== Arabidopsis thaliana MORF8 – Multiple organellar RNA editing factor 8, chloroplastic/mitochondrial ==

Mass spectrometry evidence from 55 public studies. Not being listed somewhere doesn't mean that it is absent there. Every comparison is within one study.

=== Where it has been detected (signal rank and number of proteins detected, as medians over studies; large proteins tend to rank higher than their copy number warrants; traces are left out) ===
  mature pollen; no. 220 of 3700 (1 study)
  cultured cells; no. 420 of 3500 (3 studies, 290 to 420)
  leaf trichomes; no. 240 of 940 (1 study)
  cell suspension culture; no. 580 of 4800 (1 study)
  embryo; no. 500 of 1900 (1 study)
  whole plant; no. 1200 of 4600 (5 studies, 1100 to 2700)
  root; no. 1500 of 5700 (6 studies, 660 to 3300)
  seedling; no. 1400 of 4000 (17 studies, middle half 980 to 1600)
  shoot; no. 1600 of 4100 (4 studies, 350 to 1900)
  rosette; no. 1900 of 4600 (2 studies, 1400 to 2500)
  leaf; no. 1600 of 3200 (6 studies, 1100 to 2100)
  leaf epidermis; no. 1900 of 3700 (1 study)
  seed; no. 2100 of 4600 (2 studies, 890 to 3300)
  leaf epidermis (Arabidopsis thaliana with Fusarium graminearum); no. 2200 of 3600 (1 study)

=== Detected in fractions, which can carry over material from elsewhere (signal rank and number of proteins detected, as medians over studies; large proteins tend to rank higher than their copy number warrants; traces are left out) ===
  seed, polysomes; no. 660 of 5300 (1 study)
  cell suspension culture, soluble fraction; no. 700 of 6000 (1 study)
  seed, monosomes; no. 740 of 6300 (1 study)

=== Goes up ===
  leaves of mature rosette of Arabidopsis thaliana; ciaf1-1 mutant vs wild type Col-0: 1.3-fold (n=2)
  rosette leaves of hydroponically grown Arabidopsis thaliana Col-0 plants; iron deficiency vs control: 2-fold (n=4)
  seeds of Arabidopsis thaliana Col-0; 48 h vs 26 h after imbibition: 5.9-fold (n=3)
  seeds of Arabidopsis thaliana accession Col-0; imbibed (48 h) vs after-ripened seeds, monosomal fraction: 3.2-fold (n=3)
  seeds of Arabidopsis thaliana accession Cvi-0; imbibed (48 h) vs after-ripened seeds, monosomal fraction: 4.3-fold (n=3)
  8-day-old dark-grown seedlings of Arabidopsis thaliana; lon1-1 mutant vs wild type Col-0: 2.6-fold (n=3)

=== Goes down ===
  leaves of hydroponically grown Arabidopsis thaliana plants carrying dexamethasone-inducible HvCKX2 (DEX:CKX); cold (5 °C, 7 days) in the dark vs 20 °C at standard light, both with dexamethasone: 2.7-fold
  seeds of Arabidopsis thaliana Col-0; 72 h vs 48 h after imbibition: 4.9-fold (n=3)
  seeds of Arabidopsis thaliana accession Cvi-0 vs seeds of Arabidopsis thaliana accession Col-0; Cvi-0 vs Col-0, imbibed seeds, polysomal fraction: 3.6-fold (n=3)
  Arabidopsis thaliana Col-0 plants; nitrogen starvation vs control with nitrogen: 1.9-fold (n=4)
  Arabidopsis thaliana plants; nitrogen starvation vs control with nitrogen, in atg5 knockout: 2.1-fold (n=4)
  Arabidopsis thaliana plants; nitrogen starvation vs control with nitrogen, in atg7 knockout: 2.1-fold (n=4)
  Arabidopsis thaliana plants; nitrogen starvation vs control with nitrogen, in atg8 nine-gene mutant: 2.3-fold (n=4)

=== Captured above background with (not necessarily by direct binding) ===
  pull-downs from leaves of four-week-old Arabidopsis thaliana plants 24 h after inoculation with Pseudomonas syringae pv. maculicola ES4326; M1-linked tetraubiquitin pull-down vs monoubiquitin: quantified only in M1 chains (n=3)
  pull-downs from leaves of four-week-old Arabidopsis thaliana plants 24 h after spraying with 0.5 mM salicylic acid; M1-linked tetraubiquitin pull-down vs monoubiquitin: quantified only in M1 chains (n=3)
  anti-HA pull-downs from mitochondria purified from Arabidopsis thaliana; mtIF3-HA pull-down vs wild-type control pull-down: 6.2-fold (n=2)
  anti-GFP pull-downs from Arabidopsis thaliana seedlings; GFP-AGO1 pull-down vs Col-0 (no GFP) control pull-down, both after 1 h at 37°C: 7.6-fold (n=4)
  anti-GFP pull-downs from nucleus-enriched extracts of 10-day-old Arabidopsis thaliana seedlings; ACINUS-VENUS-TurboID pull-down vs YFP-TurboID control pull-down: quantified only in ACINUS bait (n=3)

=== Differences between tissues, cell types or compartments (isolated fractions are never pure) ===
  Arabidopsis thaliana; purified trichomes vs trichome-depleted leaf: 4.2-fold higher (n=4)